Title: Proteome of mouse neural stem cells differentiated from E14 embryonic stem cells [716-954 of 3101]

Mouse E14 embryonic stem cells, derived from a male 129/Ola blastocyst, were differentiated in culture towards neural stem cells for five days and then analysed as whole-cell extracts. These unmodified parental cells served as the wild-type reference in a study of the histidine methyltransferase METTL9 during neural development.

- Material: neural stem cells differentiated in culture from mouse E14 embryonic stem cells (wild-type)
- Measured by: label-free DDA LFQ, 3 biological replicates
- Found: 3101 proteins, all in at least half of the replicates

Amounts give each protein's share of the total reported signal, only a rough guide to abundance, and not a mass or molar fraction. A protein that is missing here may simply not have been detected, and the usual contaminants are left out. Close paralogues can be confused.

- Snrnp200 U5 small nuclear ribonucleoprotein 200 kDa helicase | 230 ppm
- Adsl Adenylosuccinate lyase | 230 ppm
- Fkbp9 Peptidyl-prolyl cis-trans isomerase FKBP9 | 230 ppm
- Morf4l1 Mortality factor 4-like protein 1 | 230 ppm
- Cstb Cystatin-B | 230 ppm
- Cyb5a Cytochrome b5 | 230 ppm
- Aimp2 Aminoacyl tRNA synthase complex-interacting multifunctional protein 2 | 230 ppm
- Rab7a Ras-related protein Rab-7a | 230 ppm
- Iars1 Isoleucine--tRNA ligase, cytoplasmic | 230 ppm
- Lap3 Cytosol aminopeptidase | 230 ppm
- Actn1 Alpha-actinin-1 | 230 ppm
- Txnl1 Thioredoxin-like protein 1 | 230 ppm
- Chmp1b2/Chmp1b1 Charged multivesicular body protein 1B2 | 230 ppm
- Ipo11 Importin-11 | 220 ppm
- Luc7l3 Luc7-like protein 3 | 220 ppm
- Smc1a Structural maintenance of chromosomes protein 1A | 220 ppm
- Ube2c Ubiquitin-conjugating enzyme E2 C | 220 ppm
- Polr2h DNA-directed RNA polymerases I, II, and III subunit RPABC3 | 220 ppm
- Aco1 Cytoplasmic aconitate hydratase | 220 ppm
- Rrm1 Ribonucleoside-diphosphate reductase large subunit | 220 ppm
- Cdh1 Cadherin-1 | 220 ppm
- Clic4 Chloride intracellular channel protein 4 | 220 ppm
- Mthfd1l Monofunctional C1-tetrahydrofolate synthase, mitochondrial | 220 ppm
- Psmd14 26S proteasome non-ATPase regulatory subunit 14 | 220 ppm
- Ssr1 Translocon-associated protein subunit alpha | 220 ppm
- Idh3a Isocitrate dehydrogenase [NAD] subunit alpha, mitochondrial | 220 ppm
- Cdc123 Translation initiation factor eIF2 assembly protein | 220 ppm
- Prpsap1 Phosphoribosyl pyrophosphate synthase-associated protein 1 | 220 ppm
- Adk Adenosine kinase | 220 ppm
- Txndc17 Thioredoxin domain-containing protein 17 | 220 ppm
- Rab5a Ras-related protein Rab-5A | 220 ppm
- Capzb F-actin-capping protein subunit beta | 220 ppm
- Ilf2 Interleukin enhancer-binding factor 2 | 220 ppm
- Ubqln1 Ubiquilin-1 | 220 ppm
- Smap Small acidic protein | 220 ppm
- Pfas Phosphoribosylformylglycinamidine synthase | 210 ppm
- Crocc Rootletin | 210 ppm
- Uchl3/Uchl4 Ubiquitin carboxyl-terminal hydrolase isozyme L3 | 210 ppm
- Mtpn Myotrophin | 210 ppm
- Ythdf2 YTH domain-containing family protein 2 | 210 ppm
- Csrp1 Cysteine and glycine-rich protein 1 | 210 ppm
- Sf3b3 Splicing factor 3B subunit 3 | 210 ppm
- Crmp1 Dihydropyrimidinase-related protein 1 | 210 ppm
- Capza2 F-actin-capping protein subunit alpha-2 | 210 ppm
- Dync1i2 Cytoplasmic dynein 1 intermediate chain 2 | 210 ppm
- Slc3a2 Amino acid transporter heavy chain SLC3A2 | 210 ppm
- Cab39 Calcium-binding protein 39 | 210 ppm
- Ppp2r2a Serine/threonine-protein phosphatase 2A 55 kDa regulatory subunit B alpha isoform | 210 ppm
- Usp48 Ubiquitin carboxyl-terminal hydrolase 48 | 210 ppm
- Tufm Elongation factor Tu, mitochondrial | 210 ppm
- Gspt1 Eukaryotic peptide chain release factor GTP-binding subunit ERF3A | 210 ppm
- Sqle Squalene monooxygenase | 210 ppm
- Gcn1 Stalled ribosome sensor GCN1 | 210 ppm
- Otub1 Ubiquitin thioesterase OTUB1 | 210 ppm
- Atp5me ATP synthase F(0) complex subunit e, mitochondrial | 210 ppm
- Hars1 Histidine--tRNA ligase, cytoplasmic | 210 ppm
- Coa7 Cytochrome c oxidase assembly factor 7 | 210 ppm
- Top2a DNA topoisomerase 2-alpha | 210 ppm
- Atp1a1 Sodium/potassium-transporting ATPase subunit alpha-1 | 210 ppm
- Bcat1 Branched-chain-amino-acid aminotransferase, cytosolic | 210 ppm
- Nhp2 H/ACA ribonucleoprotein complex subunit 2 | 210 ppm
- Rcc1 Regulator of chromosome condensation | 210 ppm
- Rrm2 Ribonucleoside-diphosphate reductase subunit M2 | 210 ppm
- Dazap1 DAZ-associated protein 1 | 210 ppm
- Kif5b Kinesin-1 heavy chain | 210 ppm
- Ranbp2 E3 SUMO-protein ligase RanBP2 | 210 ppm
- Enoph1 Enolase-phosphatase E1 | 210 ppm
- Ddt D-dopachrome decarboxylase | 210 ppm
- Txn2 Thioredoxin, mitochondrial | 210 ppm
- Supt5h Transcription elongation factor SPT5 | 210 ppm
- Timm50 Mitochondrial import inner membrane translocase subunit TIM50 | 210 ppm
- Bcap31 B-cell receptor-associated protein 31 | 200 ppm
- Gsr Glutathione reductase, mitochondrial | 200 ppm
- Nup155 Nuclear pore complex protein Nup155 | 200 ppm
- Dpp3 Dipeptidyl peptidase 3 | 200 ppm
- Mtap S-methyl-5'-thioadenosine phosphorylase | 200 ppm
- Qars1 Glutamine--tRNA ligase | 200 ppm
- Cox4i1 Cytochrome c oxidase subunit 4 isoform 1, mitochondrial | 200 ppm
- Ttn Titin | 200 ppm
- Septin7 Septin-7 | 200 ppm
- Cbx1 Chromobox protein homolog 1 | 200 ppm
- Cndp2 Cytosolic non-specific dipeptidase | 200 ppm
- Septin11 Septin-11 | 200 ppm
- Clptm1 Putative lipid scramblase CLPTM1 | 200 ppm
- Dnpep Aspartyl aminopeptidase | 200 ppm
- Pmpca Mitochondrial-processing peptidase subunit alpha | 200 ppm
- Psmb2 Proteasome subunit beta type-2 | 200 ppm
- Lsm4 U6 snRNA-associated Sm-like protein LSm4 | 200 ppm
- Akr1a1 Aldo-keto reductase family 1 member A1 | 200 ppm
- Dek Protein DEK | 200 ppm
- Parp1 Poly [ADP-ribose] polymerase 1 | 200 ppm
- Anxa2 Annexin A2 | 200 ppm
- Ndufa10 NADH dehydrogenase [ubiquinone] 1 alpha subcomplex subunit 10, mitochondrial | 200 ppm
- Sar1b Small COPII coat GTPase SAR1B | 200 ppm
- Eif1a Eukaryotic translation initiation factor 1A | 200 ppm
- Shmt2 Serine hydroxymethyltransferase, mitochondrial | 200 ppm
- Mapre2 Microtubule-associated protein RP/EB family member 2 | 200 ppm
- Pbdc1 Protein PBDC1 | 190 ppm
- Aco2 Aconitate hydratase, mitochondrial | 190 ppm
- Pfdn2 Prefoldin subunit 2 | 190 ppm
- Bola2 BolA-like protein 2 | 190 ppm
- Glod4 Glyoxalase domain-containing protein 4 | 190 ppm
- Ap2b1 AP-2 complex subunit beta | 190 ppm
- Ddx17 Probable ATP-dependent RNA helicase DDX17 | 190 ppm
- Ddost Dolichyl-diphosphooligosaccharide--protein glycosyltransferase 48 kDa subunit | 190 ppm
- Tfam Transcription factor A, mitochondrial | 190 ppm
- Lgals1 Galectin-1 | 190 ppm
- Api5 Apoptosis inhibitor 5 | 190 ppm
- Smarcc1 SWI/SNF complex subunit SMARCC1 | 190 ppm
- Ipo9 Importin-9 | 190 ppm
- Pgls 6-phosphogluconolactonase | 190 ppm
- Vbp1 Prefoldin subunit 3 | 190 ppm
- Mad2l1 Mitotic spindle assembly checkpoint protein MAD2A | 190 ppm
- Prkcsh Glucosidase 2 subunit beta | 190 ppm
- Lrp2 Low-density lipoprotein receptor-related protein 2 | 190 ppm
- Pdcd5 Programmed cell death protein 5 | 190 ppm
- Tsn Translin | 190 ppm
- Rrp1 Ribosomal RNA processing protein 1 homolog A | 190 ppm
- Csnk1g3/Csnk1g2/Csnk1g1 Casein kinase I isoform gamma-3 | 190 ppm
- Nars1 Asparagine--tRNA ligase, cytoplasmic | 190 ppm
- Pnp Purine nucleoside phosphorylase | 190 ppm
- Srsf5 Serine/arginine-rich splicing factor 5 | 190 ppm
- Dbn1 Drebrin | 190 ppm
- Cops2 COP9 signalosome complex subunit 2 | 190 ppm
- Mycbp c-Myc-binding protein | 190 ppm
- Ppp1r8 Nuclear inhibitor of protein phosphatase 1 | 190 ppm
- Copb2 Coatomer subunit beta' | 190 ppm
- Mepce 7SK snRNA methylphosphate capping enzyme | 190 ppm
- Wdr1 WD repeat-containing protein 1 | 190 ppm
- Chlsn Cholesin | 190 ppm
- Fh Fumarate hydratase, mitochondrial | 180 ppm
- Dynlrb1 Dynein light chain roadblock-type 1 | 180 ppm
- Ddx6 Probable ATP-dependent RNA helicase DDX6 | 180 ppm
- Abcf2 ATP-binding cassette sub-family F member 2 | 180 ppm
- Snrpf Small nuclear ribonucleoprotein F | 180 ppm
- Uchl1 Ubiquitin carboxyl-terminal hydrolase isozyme L1 | 180 ppm
- Msh2 DNA mismatch repair protein Msh2 | 180 ppm
- Ppp1r7 Protein phosphatase 1 regulatory subunit 7 | 180 ppm
- Gldc Glycine dehydrogenase (decarboxylating), mitochondrial | 180 ppm
- Zc3h15 Zinc finger CCCH domain-containing protein 15 | 180 ppm
- Cat Catalase | 180 ppm
- Smarca4 SWI/SNF-related matrix-associated actin-dependent regulator of chromatin subfamily A member 4 | 180 ppm
- Ppp2r1b Serine/threonine-protein phosphatase 2A 65 kDa regulatory subunit A beta isoform | 180 ppm
- Rab10 Ras-related protein Rab-10 | 180 ppm
- Thop1 Thimet oligopeptidase | 180 ppm
- Fxr1 RNA-binding protein FXR1 | 180 ppm
- Lman2 Vesicular integral-membrane protein VIP36 | 180 ppm
- Puf60 Poly(U)-binding-splicing factor PUF60 | 180 ppm
- Sf3a2 Splicing factor 3A subunit 2 | 180 ppm
- Arpp19 cAMP-regulated phosphoprotein 19 | 180 ppm
- Atp5po ATP synthase peripheral stalk subunit OSCP, mitochondrial | 180 ppm
- Ptbp2 Polypyrimidine tract-binding protein 2 | 180 ppm
- Sf3b4 Splicing factor 3B subunit 4 | 180 ppm
- Ctnnd1 Catenin delta-1 | 180 ppm
- Cyb5r3 NADH-cytochrome b5 reductase 3 | 180 ppm
- Bclaf1 Bcl-2-associated transcription factor 1 | 180 ppm
- Asns Asparagine synthetase [glutamine-hydrolyzing] | 180 ppm
- Cbx5 Chromobox protein homolog 5 | 180 ppm
- Gtf2e2 General transcription factor IIE subunit 2 | 180 ppm
- Basp1 Brain acid soluble protein 1 | 180 ppm
- Xpo5 Exportin-5 | 180 ppm
- Bax Apoptosis regulator BAX | 180 ppm
- Utp20 Small subunit processome component 20 homolog | 180 ppm
- Naa50 N-alpha-acetyltransferase 50 | 180 ppm
- Calu Calumenin | 180 ppm
- Ndufc2 NADH dehydrogenase [ubiquinone] 1 subunit C2 | 180 ppm
- Atp5mf ATP synthase F(0) complex subunit f, mitochondrial | 180 ppm
- Lrpprc Leucine-rich PPR motif-containing protein, mitochondrial | 180 ppm
- Tpr Nucleoprotein TPR | 180 ppm
- Rfc4 Replication factor C subunit 4 | 180 ppm
- Eif2a Eukaryotic translation initiation factor 2A | 180 ppm
- Huwe1 E3 ubiquitin-protein ligase HUWE1 | 180 ppm
- Mrpl12 Large ribosomal subunit protein bL12m | 180 ppm
- Mest Mesoderm-specific transcript protein | 180 ppm
- Scarb2 Lysosome membrane protein 2 | 180 ppm
- Sf3a1 Splicing factor 3A subunit 1 | 180 ppm
- Coro1c Coronin-1C | 180 ppm
- Arf4 ADP-ribosylation factor 4 | 170 ppm
- Ppih Peptidyl-prolyl cis-trans isomerase H | 170 ppm
- Lbr Delta(14)-sterol reductase LBR | 170 ppm
- Jpt1 Jupiter microtubule associated homolog 1 | 170 ppm
- Mms19 MMS19 nucleotide excision repair protein homolog | 170 ppm
- Ppp1cc Serine/threonine-protein phosphatase PP1-gamma catalytic subunit | 170 ppm
- Mrpl1 Large ribosomal subunit protein uL1m | 170 ppm
- Col18a1 Collagen alpha-1(XVIII) chain | 170 ppm
- Hells Lymphocyte-specific helicase | 170 ppm
- Atp2a2 Sarcoplasmic/endoplasmic reticulum calcium ATPase 2 | 170 ppm
- Atp1b3 Sodium/potassium-transporting ATPase subunit beta-3 | 170 ppm
- Psmd5 26S proteasome non-ATPase regulatory subunit 5 | 170 ppm
- Ppp1cb Serine/threonine-protein phosphatase PP1-beta catalytic subunit | 170 ppm
- Larp1 La-related protein 1 | 170 ppm
- Nrcam Neuronal cell adhesion molecule | 170 ppm
- Ccar1 Cell division cycle and apoptosis regulator protein 1 | 170 ppm
- Sf3b2 Splicing factor 3B subunit 2 | 170 ppm
- Nup43 Nucleoporin Nup43 | 170 ppm
- Farsb Phenylalanine--tRNA ligase beta subunit | 170 ppm
- Safb Scaffold attachment factor B1 | 170 ppm
- Serf2/Serf1 Small EDRK-rich factor 2 | 170 ppm
- Nxf1 Nuclear RNA export factor 1 | 170 ppm
- Las1l Ribosomal biogenesis protein LAS1L | 170 ppm
- Tmed10 Transmembrane emp24 domain-containing protein 10 | 170 ppm
- Lypla2 Acyl-protein thioesterase 2 | 170 ppm
- Cbl E3 ubiquitin-protein ligase CBL | 170 ppm
- Map2k1 Dual specificity mitogen-activated protein kinase kinase 1 | 170 ppm
- Ppp4r3b Serine/threonine-protein phosphatase 4 regulatory subunit 3B | 170 ppm
- Lsm8 U6 snRNA-associated Sm-like protein LSm8 | 170 ppm
- Sap18 Histone deacetylase complex subunit SAP18 | 170 ppm
- Carm1 Histone-arginine methyltransferase CARM1 | 170 ppm
- Srrm2 Serine/arginine repetitive matrix protein 2 | 170 ppm
- Crk Adapter molecule crk | 170 ppm
- Faf2 FAS-associated factor 2 | 160 ppm
- Ddx42 ATP-dependent RNA helicase DDX42 | 160 ppm
- Smc3 Structural maintenance of chromosomes protein 3 | 160 ppm
- Paip2 Polyadenylate-binding protein-interacting protein 2 | 160 ppm
- Dpysl5 Dihydropyrimidinase-related protein 5 | 160 ppm
- Rdx Radixin | 160 ppm
- Larp4 La-related protein 4 | 160 ppm
- Crip2 Cysteine-rich protein 2 | 160 ppm
- Smu1 WD40 repeat-containing protein SMU1 | 160 ppm
- Ash2l Set1/Ash2 histone methyltransferase complex subunit ASH2 | 160 ppm
- Ubl7 Ubiquitin-like protein 7 | 160 ppm
- Rpl7l1 Large ribosomal subunit protein uL30-like 1 | 160 ppm
- Brox BRO1 domain-containing protein BROX | 160 ppm
- Rfc1 Replication factor C subunit 1 | 160 ppm
- Ogfr Opioid growth factor receptor | 160 ppm
- Pwp1 Periodic tryptophan protein 1 homolog | 160 ppm
- Itga6 Integrin alpha-6 | 160 ppm
- Raly RNA-binding protein Raly | 160 ppm
- Npepps Puromycin-sensitive aminopeptidase | 160 ppm
- Wbp11 WW domain-binding protein 11 | 160 ppm
- Pmf1 Polyamine-modulated factor 1 | 160 ppm
- Rad51 DNA repair protein RAD51 homolog 1 | 160 ppm
- Rbpms RNA-binding protein with multiple splicing | 160 ppm
- Oxsr1 Serine/threonine-protein kinase OSR1 | 160 ppm
- Nucb1 Nucleobindin-1 | 160 ppm
- Rbm25 RNA-binding protein 25 | 160 ppm
- Lsm2 U6 snRNA-associated Sm-like protein LSm2 | 160 ppm
- Pin4 Peptidyl-prolyl cis-trans isomerase NIMA-interacting 4 | 160 ppm
- Phf5a PHD finger-like domain-containing protein 5A | 160 ppm